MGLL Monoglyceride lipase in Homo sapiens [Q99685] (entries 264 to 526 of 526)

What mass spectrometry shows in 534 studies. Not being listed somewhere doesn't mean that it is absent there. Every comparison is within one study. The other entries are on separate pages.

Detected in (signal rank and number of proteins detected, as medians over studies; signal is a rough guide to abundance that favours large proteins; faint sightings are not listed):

- brainstem [rank 2500 of 4000 (1 study)]
- kidney tubulointerstitium [rank 3300 of 6800 (1 study)]
- HUVEC [rank 3400 of 7500 (4 studies, 1600 to 4600)]
- THP-1 macrophages [rank 2900 of 5100 (2 studies, 1800 to 3900)]
- ileum [rank 2400 of 3500 (1 study)]
- AML blasts [rank 2800 of 5000 (1 study)]
- bone marrow mesenchymal stem cells [rank 3400 of 7100 (1 study)]
- keratinocytes [rank 2500 of 4000 (1 study)]
- fibroblasts [rank 3300 of 6800 (3 studies, 1200 to 3900)]
- TIG-3 cells [rank 3300 of 6700 (1 study)]
- jejunal enterocytes [rank 3200 of 6200 (1 study)]
- CD34+ hematopoietic stem/progenitor cells [rank 3400 of 7000 (1 study)]
- A375 cells [rank 3200 of 6100 (3 studies, 1500 to 3600)]
- SK-HEP-1 cells [rank 2500 of 3600 (1 study)]
- endothelial colony forming cells [rank 3700 of 8300 (1 study)]
- MCF7 cells [rank 2900 of 5000 (7 studies, 450 to 5200)]
- BT-20 cells [rank 3200 of 6000 (2 studies, 2300 to 4100)]
- pericytes (Homo sapiens with Human immunodeficiency virus 1 with Severe acute respiratory syndrome coronavirus 2) [rank 3400 of 6500 (1 study)]
- BT-474 cells [rank 3700 of 7700 (2 studies)]
- femoral artery [rank 2500 of 3600 (1 study)]
- NCI-H292 cells [rank 3300 of 6000 (1 study)]
- substantia nigra [rank 3100 of 5200 (1 study)]
- bronchoalveolar lavage fluid [rank 2900 of 4600 (1 study)]
- DKFZ-BT66 cells [rank 3300 of 5700 (1 study)]
- SD-1 cells [rank 3300 of 5700 (1 study)]
- DKFZ-BT40 cells [rank 3300 of 5600 (1 study)]
- HFFF2 cells [rank 3600 of 6700 (1 study)]
- entorhinal cortex [rank 3100 of 4800 (1 study)]
- Hs 578T cells [rank 3400 of 5800 (1 study)]
- A549 cells (Homo sapiens with Severe acute respiratory syndrome coronavirus 2) [rank 3000 of 4500 (3 studies, 1900 to 3100)]
- tumor pericytes [rank 3300 of 5600 (1 study)]
- pericytes (Homo sapiens with Severe acute respiratory syndrome coronavirus 2) [rank 3600 of 6500 (1 study)]
- SW1463 cells [rank 4200 of 8600 (1 study)]
- head and neck squamous cell carcinoma tumor [rank 4300 of 9200 (1 study)]
- medulloblastoma [rank 4000 of 7700 (2 studies, 3800 to 4200)]
- melanoma [rank 3900 of 7300 (1 study)]
- HFFF2 cells (Homo sapiens with Human betaherpesvirus 5) [rank 3800 of 6800 (1 study)]
- trophectoderm-like cells [rank 4300 of 8600 (1 study)]
- AML cells [rank 3600 of 6000 (1 study)]
- H441 cells [rank 4100 of 7700 (2 studies, 2900 to 5300)]
- A549 cells (Homo sapiens with Influenza A virus) [rank 3900 of 7100 (4 studies, 2300 to 5800)]
- HPAC cells [rank 3700 of 6100 (1 study)]
- medulloblastoma tumor [rank 4300 of 8300 (1 study)]
- leukemic stem/progenitor cells [rank 4200 of 7800 (1 study)]
- RC-K8 cells [rank 4200 of 7800 (1 study)]
- mesenchymal stem cells [rank 3700 of 6300 (3 studies, 2000 to 4000)]
- AGS cells [rank 3500 of 5300 (3 studies, 3200 to 4300)]
- Huh7 cells (Homo sapiens with Severe acute respiratory syndrome coronavirus 2) [rank 4200 of 7600 (1 study)]
- LM3 cells [rank 3500 of 5300 (1 study)]
- MDA-MB-231 cells [rank 3700 of 5900 (7 studies, 1600 to 5700)]
- fibroblasts (Homo sapiens with Human betaherpesvirus 5) [rank 4000 of 6900 (1 study)]
- colorectal cancer organoids [rank 3800 of 6300 (2 studies, 3800 to 3900)]
- peripheral blood leukemia cells [rank 3700 of 5600 (3 studies, 3200 to 3800)]
- WM239A cells [rank 4200 of 7200 (1 study)]
- U2OS cells [rank 4600 of 8700 (1 study)]
- HFFF-TERT fibroblasts (Homo sapiens with Human betaherpesvirus 5) [rank 4200 of 7000 (2 studies, 3900 to 4500)]
- pancreatic stroma [rank 3700 of 5300 (1 study)]
- LX-2 cells [rank 4300 of 7300 (2 studies, 4300 to 4400)]
- MDA-MB-468 cells [rank 5300 of 11000 (1 study)]
- colon organoids [rank 4400 of 7500 (1 study)]
- GAMG cells [rank 4400 of 7400 (1 study)]
- MD55A3 cells [rank 4500 of 7700 (1 study)]
- MFM223 and MDA-MB-231 cells [rank 4300 of 6900 (1 study)]
- luminal progenitor cells [rank 3900 of 5800 (1 study)]
- PSN1 cells [rank 4900 of 8900 (1 study)]
- peripheral blood AML blasts [rank 3800 of 5500 (1 study)]
- mesangial cells [rank 4300 of 6800 (1 study)]
- iPSC-derived endothelial cells [rank 4300 of 6700 (1 study)]
- cholangiocytes [rank 4600 of 7500 (1 study)]
- NCI-H1568 cells [rank 4500 of 7200 (1 study)]
- VCaP cells [rank 4500 of 7100 (1 study)]
- THP-1 macrophages (Homo sapiens with Vaccinia virus) [rank 4500 of 7200 (1 study)]
- retinal pigment epithelium [rank 4500 of 7100 (1 study)]
- embryoid bodies [rank 5100 of 9000 (1 study)]
- ovarian tumor [rank 4700 of 7700 (2 studies, 3400 to 6000)]
- OECM-1 cells [rank 4500 of 6700 (1 study)]
- BLM cells [rank 4800 of 7700 (1 study)]
- MCF10A cells [rank 5000 of 8400 (2 studies, 4000 to 6100)]
- MV4-11 cells [rank 5000 of 8100 (2 studies, 4400 to 5600)]
- 293T cells (Homo sapiens with Severe acute respiratory syndrome coronavirus 2) [rank 4800 of 7600 (1 study)]
- SaOS-2 cells [rank 4600 of 7000 (1 study)]
- 293T cells [rank 4900 of 7600 (1 study)]
- metastatic pancreatic ductal adenocarcinoma tumor [rank 4800 of 7000 (1 study)]
- ARPE-19 cells [rank 5200 of 8300 (1 study)]
- SNU-C5 cells (Homo sapiens with Escherichia coli) [rank 5600 of 9100 (1 study)]
- HMy2.C1R cells [rank 5200 of 7700 (1 study)]
- embryonic stem cells [rank 5600 of 9000 (1 study)]
- iPSC-derived retinal pigment epithelium [rank 5200 of 7600 (1 study)]
- SNU-C5 cells [rank 5400 of 8000 (1 study)]
- HEK293 cells [rank 6500 of 11000 (1 study)]
- HCT116 cells [rank 6600 of 11000 (1 study)]

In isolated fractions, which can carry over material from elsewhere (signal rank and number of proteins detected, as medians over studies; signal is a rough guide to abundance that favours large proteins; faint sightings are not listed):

- adipocytes, extracellular vesicles [rank 83 of 920 (1 study)]
- breast adipose tissue, extracellular vesicles [rank 260 of 2300 (1 study)]
- salivary pellicle, 3-min pellicle [rank 140 of 470 (1 study)]
- angular gyrus, Sarkosyl-soluble fraction [rank 430 of 4000 (1 study)]
- platelets, extracellular vesicles [rank 210 of 810 (1 study)]
- umbilical vein endothelial cells, mitochondria (Homo sapiens with Acinetobacter baumannii) [rank 480 of 2600 (1 study)]
- MRC-5 cells, membranes [rank 580 of 2800 (1 study)]
- fibroblasts, mitochondria-enriched membranes [rank 730 of 3100 (1 study)]
- spinal cord, synaptoneurosomes [rank 980 of 5500 (1 study)]
- IMR-90 cells, soluble fraction [rank 1200 of 7100 (1 study)]
- virions (Human betaherpesvirus 5 with Homo sapiens) [rank 800 of 2800 (1 study)]
- liver, microsomes [rank 1000 of 3800 (1 study)]
- foreskin fibroblasts, cytoplasm [rank 1400 of 5900 (1 study)]
- angular gyrus, sarkosyl-insoluble fraction [rank 1900 of 7500 (1 study)]
- cerebral cortex, microvessels [rank 1800 of 6100 (1 study)]

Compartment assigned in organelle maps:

- cytosol [NCI-H1975 cells, NCI-H2009 cells, SGBS adipocytes, SGBS preadipocytes, A549 cells]
- cytoplasm [MRC-5 cells, fibroblasts]

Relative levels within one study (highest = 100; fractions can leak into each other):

- thyroid cancer cells 100, kidney cancer cell lines 97, pleura cancer cell lines 66, central nervous system cancer cell lines 47, down to soft tissue cancer cell lines 3
- SK-BR-3 cells 100, HCC1937 cells 99, HCC1954 cells 85, MCF7 cells 61, down to BT-549 cells 40
- HCC1143 cells 100, HCC1419 cells 96, SUM149PT cells 91, BT-20 cells 89, down to T47D cells 29
- HCC1937 cells 100, MDA-MB-468 cells 64, SUM185PE cells 63, MDA-MB-231 cells 58, down to HCC2157 cells 34
- hepatocytes 100, hepatic stellate cells 22, liver sinusoidal endothelial cells 9, Kupffer cells 6
- foreskin fibroblasts 100, induced pluripotent stem cells 8, embryoid bodies 7
- foreskin fibroblasts 100, embryoid bodies 19, embryonic stem cells 15
- foreskin fibroblasts 100, embryoid bodies 21, embryonic stem cells 15
- A-498 cells 100, Caki-2 cells 36, ACHN cells 34, Caki-1 cells 7
- U-937 cells 100, Mono-Mac-6 cells 88, MM1 cells 72, PL-21 cells 64, down to PLB-985 cells 5
- SU.86.86 cells 100, COR-L24 cells 7
- foreskin fibroblasts 100
- HUVEC 100, iPSC-derived endothelial cells 5
- adipocytes 100, white adipose tissue 28, stromal vascular fraction 6
- RPE1 cells 100, U2OS cells 17, HCT116 cells 10, HEK293T cells 6
- Huh7 cells 100, HuH-1 cells 77, SNU-387 cells 40, SNU-182 cells 23, down to PLC/PRF/5 cells 4
- LPS141 cells 100, NCI-H1975 cells 43, NCI-H2030 cells 39, MCF7 cells 22, down to Jurkat cells 5
- SW1990 cells 100, Panc 10.05 cells 76, AsPC-1 cells 76, HPAC cells 38
- Huh7 cells 100, HuH-1 cells 77, SNU-387 cells 40, SNU-182 cells 22, down to PH5CH-LTm cells 2

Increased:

- ZDHHC9 knockdown vs control shRNA — human 143B osteosarcoma cells — 2.3x (n=3)
- MDM2 knockout vs non-targeting control, both infected with SARS-CoV-2 — human A549 lung adenocarcinoma cells expressing ACE2 and H2B-mRFP, infected with SARS-CoV-2 — 1.7x (n=4)
- bleomycin (60 ug/mL, 72 h) vs DMSO control — human A549 lung adenocarcinoma cells — 1.6x (n=5)
- dexamethasone (1 µM, 48 h) vs untreated — human A549 lung adenocarcinoma cells — 2x (n=4)
- cisplatin vs dimethylformamide vehicle — human A549 lung carcinoma cells — 1.5x (n=5)
- term vs second trimester gestation — extracellular vesicles isolated from human amniotic fluid — 4.5x (n=6)
- osteogenic induction for 14 days vs growth medium (day 0), mock control cells — human ASC/TERT1 adipose-derived mesenchymal stem cells carrying an empty vector — 4.3x (n=3)
- osteogenic induction for 14 days vs growth medium (day 0), control shRNA cells — human ASC/TERT1 adipose-derived mesenchymal stem cells carrying a control shRNA vector — 3.5x (n=3)
- 50 µM morphine (24 h) vs untreated — primary human brain microvascular endothelial cells grown in culture — 1.5x (n=3)
- DZNep vs vehicle, mock-infected — primary normal human bronchial epithelial cells (NHBE) grown in culture — 1.7x (n=6)
- DZNep vs vehicle, SARS-CoV infected — primary normal human bronchial epithelial cells (NHBE) grown in culture — 1.8x (n=6)
- hESC-macrophage engraftment vs no macrophages, day 3 — engineered cardiac microtissues from human embryonic stem cell-derived cardiomyocytes and fibroblasts — 3x (n=7)
- hESC-macrophage engraftment vs no macrophages, day 14 — engineered cardiac microtissues from human embryonic stem cell-derived cardiomyocytes and fibroblasts — 2.6x (n=9)
- 96 h after BCR stimulation vs before stimulation — primary chronic lymphocytic leukemia B cells from peripheral blood of patients, cultured ex vivo — quantified only in 96 h (n=6)
- cortical organoids (IDMA medium) vs undifferentiated iPSCs — 10-week cortical organoids differentiated from human induced pluripotent stem cells vs human induced pluripotent stem cells (UCLiOO017-A-1 line) — quantified only in IDMA organoid (n=3)
- cortical organoids (BrainPhys medium) vs undifferentiated iPSCs — 10-week cortical organoids differentiated from human induced pluripotent stem cells vs human induced pluripotent stem cells (UCLiOO017-A-1 line) — quantified only in BrainPhys organoid (n=3)
- Torin plus ATR inhibitor vs Torin alone — cultured human cells (FamC set) — 1.5x (n=4)
- Torin plus ATR inhibitor vs Torin alone — cultured human cells (FamB set) — 1.4x (n=4)
- rosiglitazone vs solvent control — adipocytes differentiated in culture from stromal vascular fraction cells of human subcutaneous adipose tissue — 4.4x (n=7)
- embryoid body differentiation vs undifferentiated stem cells — embryoid bodies differentiated from human H9 embryonic stem cells vs human H9 embryonic stem cells — 1.3x (n=3)
- neoplastic parenchyma vs histologically healthy acinar parenchyma — microdissected parenchymal regions of pancreas from pancreatic ductal adenocarcinoma patients — 4.7x (n=9)
- serum-free substitute vs fetal bovine serum at seeding, 1 week culture — 3D spheroids of primary human hepatocytes — 1.7x (n=4)
- serum-free substitute vs fetal bovine serum at seeding, 2 weeks culture — 3D spheroids of primary human hepatocytes — 1.6x (n=4)
- induced hepatocytes vs iPSCs, both control — induced hepatocytes differentiated from human iPSCs in culture vs human induced pluripotent stem cells — quantified only in iHep control (n=5)
- aneurysm tissue without thrombus vs control aorta — infrarenal abdominal aorta tissue from human adults — 3.3x (n=5)
- day 60 vs day 5 of maturation, wild type — human iPSC-derived cardiomyocytes — 21x (n=3)
- iPSC-derived endothelial cells (day 21) vs undifferentiated iPSCs — human iPSC-derived endothelial cells vs human induced pluripotent stem cells — quantified only in iEC (n=3)
- day 17 of differentiation vs day 0 — human induced pluripotent stem cells differentiated into keratinocytes in culture — quantified only in Day 17 (n=5)
- basal-out suspension culture vs Matrigel culture, both in differentiation medium for 6 days — human jejunal enteroids derived from adult stem cells — 3.8x (n=4)
- apical-out suspension culture vs Matrigel culture, both in differentiation medium for 6 days — human jejunal enteroids derived from adult stem cells — 3.1x (n=4)
- erdafitinib-resistant vs parental — human JMSU1 bladder cancer cells — 1.7x (n=3)
- chronic BRAF-inhibitor resistant vs parental, both DMSO-treated — human K029A melanoma cells — 7.5x (n=3)
- pitavastatin plus GGPP vs pitavastatin alone, in BRAF-inhibitor resistant cells — human K029A melanoma cells — 1.3x (n=3)
- chromophobe renal cell carcinoma tumour vs adjacent healthy kidney tissue — adjacent non-tumour kidney tissue from patients with chromophobe renal cell carcinoma — 3.3x (n=10)
- MALAT1 knockdown vs negative control — human LM3 hepatocellular carcinoma cells — 2.1x (n=3)
- 10 nM R1881 vs ethanol vehicle — human LNCaP cells grown in charcoal-stripped serum medium — 4.1x (n=3)
- TGF-β1 (10 days) vs untreated — human MCF10A cells — 1.6x (n=2)
- palbociclib (7 days) vs DMSO, in serum-containing medium — human MDA-MB-231 breast cancer cells — 1.7x (n=2)
- palbociclib (7 days) vs DMSO, serum-free medium for the last 24 h — human MDA-MB-231 breast cancer cells — 1.6x (n=3)
- PMA (96 h) vs untreated — human MO3.13 oligodendroglial cell line — quantified only in PMA 96 h (n=3)
- CDS2 knockout vs control sgRNA — human NCI-H2030 lung cancer cells — 2.1x (n=4)
- pancreatic ductal adenocarcinoma vs normal — formalin-fixed paraffin-embedded pancreas tissue from people — quantified only in ductal adenocarcinoma (n=9)
- day 59 duct-like organoids vs day 13 pancreatic progenitors — pancreatic cells differentiated in vitro from human embryonic stem cell line HUES8 — 4.2x (n=3)
- PC3 prostate cancer cells vs benign RWPE-1 cells, both in MEM — human PC3 prostate cancer cells vs human RWPE-1 benign prostate epithelial cells — 1.6x (n=3)
- 10 µM KBU2046 (72 h) vs DMSO vehicle — human PC3 prostate cancer cells — 1.9x (n=3)
- hypoxia (1% O2, 24 h) vs normoxia (20% O2, 24 h) — primary proximal tubular epithelial cells cultured from human kidney — 1.5x (n=3)
- 12 h after enzymatic dissociation vs undissociated monolayer — human induced pluripotent stem cell-derived retinal pigment epithelium monolayers — 1.5x (n=3)
- 48 h after enzymatic dissociation vs undissociated monolayer — human induced pluripotent stem cell-derived retinal pigment epithelium monolayers — 1.5x (n=3)
- palbociclib alone (enlarged) vs palbociclib plus Torin1 for 6 days — human RPE1 cells arrested in G1 with palbociclib — 1.8x (n=3)
- enlarged cells vs contact-inhibited cells, both in palbociclib for 6 days — human RPE1 cells arrested in G1 with palbociclib — 1.4x (n=3)
- rosiglitazone vs DMSO (8 days) — in vitro differentiated human SGBS adipocytes — 1.6x (n=3)
- 3D culture vs 2D culture — human SK-HEP-1 hepatocellular carcinoma cells — 1.5x (n=4)
- 2 days after wounding vs 1 day after wounding — full-thickness skin biopsies from leg wounds of healthy older adults — 1.6x (n=14)
- ELX/TEZ/IVA treatment vs baseline before treatment — sputum of people with cystic fibrosis — 1.6x (n=23)
- hypoxia vs normoxia, both at pH 6.4 — human SW1222 colorectal cancer cells — 2.8x (n=3)
- acidic pH 6.4 vs pH 7.4, both in hypoxia — human SW1222 colorectal cancer cells — 4.8x (n=3)
- LPS + IFNγ (48 h) vs PBS control — PMA-differentiated human THP-1 macrophages — 16x (n=4)
- aging vs control — human WI-38 fibroblast cells — 2.1x

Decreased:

- 22Rv1 prostate cancer cells vs benign RWPE-1 cells, both in MEM — human 22Rv1 prostate cancer cells vs human RWPE-1 benign prostate epithelial cells — 1.7x (n=3)
- thalidomide-degrader-resistant vs parental — human A1847 ovarian cancer cells — 1.6x (n=4)
- PRDX6 knockdown vs control siRNA — human A549 lung carcinoma cells — quantified only in Control (n=3)
- quiescent (G0) vs cycling (G1) — human acute myeloid leukemia cells sorted by cell-cycle state — 1.6x (n=3)
- non-CKD early atherosclerosis vs healthy — CD14+ monocytes isolated from peripheral blood of adults — 3x (n=17)
- triple-negative breast tumor vs matched adjacent non-tumor tissue — surgically resected breast tissue from patients with triple-negative breast cancer — 4.5x (n=9)
- inflamed Crohn's disease vs non-IBD control — colon mucosa from surgical resections of humans — 1.7x (n=8)
- Torin vs DMSO — cultured human cells (FamB set) — 1.4x (n=4)
- LIN28B siRNA vs non-targeting control siRNA — human Daoy medulloblastoma cells — 1.7x (n=3)
- conversion into adipocyte-like cells vs non-converted fibroblasts — normal human dermal fibroblasts cultured in vitro — 2.2x (n=6)
- active eosinophilic esophagitis vs controls without active disease — esophageal biopsies from people — 3.3x (n=15)
- Barrett's esophagus vs normal esophagus — esophageal biopsies from humans — 3.3x (n=5)
- HNF4A DNA-binding domain deletion vs wild type, at day 16 — immature hepatocytes (day 16 of differentiation) derived from human embryonic stem cells — quantified only in Day 16 WT (n=4)
- 25 µM mitragynine (24 h) vs DMSO vehicle — human HT-29 colorectal adenocarcinoma cells — 2.5x (n=5)
- 50 µM mitragynine (24 h) vs DMSO vehicle — human HT-29 colorectal adenocarcinoma cells — 1.7x (n=5)
- MERS-CoV infection (24 h) vs mock — human Huh7 hepatoma cells — 1.4x (n=3)
- 10 mM FAC vs untreated — human Huh7 hepatoma cells — 1.6x (n=4)
- serum starvation (0.01% FBS, 1 day) vs complete medium — proliferative early-passage human IMR90 lung fibroblasts — 1.7x (n=3)
- iPSC 201B7 vs parental dermal fibroblasts — human induced pluripotent stem cells 201B7 vs human dermal fibroblasts HDF1388 in culture — quantified only in Fibroblasts (n=3)
- differentiation day 1 (24 h) vs proliferating myoblasts (day -1) — immortalized human KM155C25 skeletal muscle satellite cells — 1.7x (n=3)
- differentiation day 2 (48 h) vs proliferating myoblasts (day -1) — immortalized human KM155C25 skeletal muscle satellite cells — 1.9x (n=3)
- differentiation day 3 (72 h) vs proliferating myoblasts (day -1) — immortalized human KM155C25 skeletal muscle satellite cells — 1.9x (n=3)
- differentiation day 4 (96 h) vs proliferating myoblasts (day -1) — immortalized human KM155C25 skeletal muscle satellite cells — 1.9x (n=3)
- aortic valve stenosis vs mitral valve regurgitation — left ventricular myocardial tissue of human adults — 1.8x (n=17)
- hepatocellular carcinoma tumor vs adjacent non-tumor tissue — liver tissue from patients with hepatocellular carcinoma — 2.8x (n=124)
- lymphocyte-rich hepatocellular carcinoma vs adjacent normal tissue — formalin-fixed paraffin-embedded liver tissue from patients with hepatocellular carcinoma — 1.9x (n=13)
- hepatocellular carcinoma tumor vs adjacent non-tumorous liver — immune cell-depleted cell pellets (tumor, hepatocyte and stromal cells) from liver tissue of patients with hepatocellular carcinoma — 2.2x (n=29)
- severe alcohol-related hepatitis vs healthy liver — RIPA-soluble protein fraction of human liver tissue — 1.5x (n=11)
- LNCaP prostate cancer cells vs benign RWPE-1 cells, both in MEM — human LNCaP prostate cancer cells vs human RWPE-1 benign prostate epithelial cells — 4x (n=3)
- lung tumor vs normal tumor-adjacent tissue — lung tissue of non-small cell lung cancer patients — 2.1x (n=25)
- squamous cell carcinoma vs adenocarcinoma — early-stage non-small cell lung cancer tumours — 1.6x (n=32)
- large cell carcinoma vs adenocarcinoma — early-stage non-small cell lung cancer tumours — 1.4x (n=22)
- large cell neuroendocrine carcinoma vs adenocarcinoma — early-stage non-small cell lung cancer tumours — 1.5x (n=10)
- ovariectomy with vehicle vs intact mice with vehicle — MM134 human lobular carcinoma cell xenograft tumours grown intraductally in mouse mammary glands — 2.2x (n=5)
- tamoxifen-resistant (TAMR) cells with 4-hydroxytamoxifen vs parental cells in normal medium — human MCF7 breast cancer cells — quantified only in parental (n=3)
- interferon gamma (M1 polarisation) vs M-CSF-only control — surface proteins of human monocyte-derived macrophages differentiated in culture from CD14+ blood monocytes — 3.4x (n=2)
- interleukin-4 (M2a polarisation) vs M-CSF-only control — surface proteins of human monocyte-derived macrophages differentiated in culture from CD14+ blood monocytes — 2x (n=2)
- M1 polarization (LPS + IFN-gamma) vs M2 polarization (IL-4 + IL-13) — in vitro polarized macrophages derived from blood monocytes of healthy donors — 8.9x (n=3)
- differentiation medium vs proliferation medium — immortalized human skeletal muscle cells (7304.1 line) in differentiation medium vs immortalized human skeletal muscle cells (7304.1 line) in proliferation medium — 2.8x (n=3)
- day 10 vs day 1 of differentiation, without IGF1 — primary human myotubes differentiated in culture from skeletal muscle myoblasts in serum-free medium — 1.6x (n=4)
- day 10 vs day 1 of differentiation, with IGF1 — primary human myotubes differentiated in culture from skeletal muscle myoblasts in serum-free medium — 1.9x (n=4)
- long-term zinc treatment vs untreated — human PC-3 prostate cancer cells — 4.2x (n=3)
- KSFM vs MEM culture medium in RWPE-1 cells — human RWPE-1 benign prostate epithelial cells — 2.6x (n=3)
- 500 nM decitabine vs untreated — human SKOV3-IP1 ovarian cancer cells — 1.9x (n=3)
- IFNγ priming vs no priming, both infected with EPEC-1 for 2 h — human SNU-C5 colorectal cancer cells — 1.5x (n=2)
- MVA infection (12 h) vs mock-infected (12 h) — PMA-differentiated human THP-1 macrophages — 1.8x (n=2)
- MVA infection with cytosine arabinoside (12 h) vs mock-infected (12 h) — PMA-differentiated human THP-1 macrophages — 1.8x (n=2)
- H-RAS G12V expression vs hTERT/SV40-immortalized cells — human TIG-3 diploid fibroblasts — 3.3x (n=4)
- 2% DMSO vs N2B27 medium without DMSO — human naive pluripotent stem cells differentiated in 2D culture toward trophectoderm — 2.6x
- TBXT-inhibiting DARPin D4 vs control DARPin E3_5, both with non-targeting sgRNA — human UM-Chor1 chordoma cells expressing Cas9 — 2x (n=3)
- TBXT-inhibiting DARPin D4 vs control DARPin E3_5, both with IGFBP3 knockout — human UM-Chor1 chordoma cells expressing Cas9 — 1.7x (n=3)

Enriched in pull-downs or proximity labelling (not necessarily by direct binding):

- x-alk-IAA probe with UV vs DMSO vehicle — neutravidin pull-downs of clicked probe-labeled proteins from human epithelial cancer cells — 4.9x (n=4)
- x-alk-IAA probe with UV vs without UV — neutravidin pull-downs of clicked probe-labeled proteins from human epithelial cancer cells — 3.5x (n=4)
- probe-labelled vs no-probe control, in normal tumor-adjacent tissue — normal tumor-adjacent lung tissue of non-small cell lung cancer patients — quantified only in NTA probe (n=10)
- 1 µM XO44 probe vs no probe (DMSO only) — XO44 probe pull-downs from human MV4-11 cells — quantified only in Probe only (n=2)
- XO44 probe vs DMSO without probe — streptavidin pull-downs from human RPE1 cells — quantified only in RPE1 XO44 (n=2)
- PP-2 probe (5 µM) vs null probe (20 µM) — biotin-azide Neutravidin pull-downs of photo-crosslinked probe-labelled proteins from human SJSA-1 cells — quantified only in PP-2 probe (n=4)

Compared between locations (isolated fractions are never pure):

- late vs early endosomes, infected without amphotericin B — Homo sapiens A549 cells — 2x higher (n=3)
- adipocyte-fraction EVs vs stromal vascular fraction EVs — Homo sapiens extracellular vesicles — 14x higher (n=11)
- primary adipocytes vs stromal vascular fraction — Homo sapiens — 15x higher (n=7)
- blood outgrowth endothelial cells vs umbilical vein endothelial cells, both untreated — Homo sapiens — 2.6x higher (n=3)
- cultured fibroblasts vs cultured keratinocytes — Homo sapiens — 3.6x higher (n=5)
- embryonic stem cells vs foreskin fibroblasts — Homo sapiens — quantified only in Fibroblasts (n=3)
- FOXJ1-positive vs FOXJ1-negative epithelium — laser-microdissected epithelial cells from human fallopian tube lesions and high-grade serous carcinoma — 1.9x higher (n=25)
- fibroblasts vs iPSCs — Homo sapiens — 12x higher (n=3)
- foreskin fibroblasts vs H9 embryonic stem cells — Homo sapiens — 6.9x higher (n=3)
- foreskin fibroblasts vs HS980 embryonic stem cells — Homo sapiens — 6x higher (n=3)
- nuclear vs cytoplasmic fraction, mock-infected — Homo sapiens foreskin fibroblasts — 7.6x lower (n=3)
- immortalized HCMEC/D3 cells vs primary HBMVEC — Homo sapiens — 1.8x lower (n=3)
- hepatic stellate cells vs hepatocytes — Homo sapiens — 4.3x lower (n=3)
- Huh-7 Lunet hepatoma cells vs HEK293 cells — Homo sapiens — quantified only in Huh-7 Lunet (n=4)
- HUVECs vs iPSCs — Homo sapiens — quantified only in HUVEC (n=3)
- liver sinusoidal endothelial cells vs hepatocytes — Homo sapiens — 11x lower (n=3)
- skull vs pelvis — Homo sapiens — 1.9x lower (n=15)
- whole adipose tissue vs stromal vascular fraction — Homo sapiens — 4.5x higher (n=7)
- white matter vs cortex in control brain — laser-microdissected formalin-fixed post-mortem human brain tissue — 7.3x lower (n=3)

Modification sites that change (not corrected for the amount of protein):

- S6 phosphorylation (Q99685): MRTX1257 (72 h) vs DMSO — human SW837 colorectal cancer cells — 1.5x lower (n=4)
- T10 phosphorylation (Q99685): 10% serum (10 min) vs untreated — human cardiac myocytes (HCM) in culture — 9.1x lower (n=4)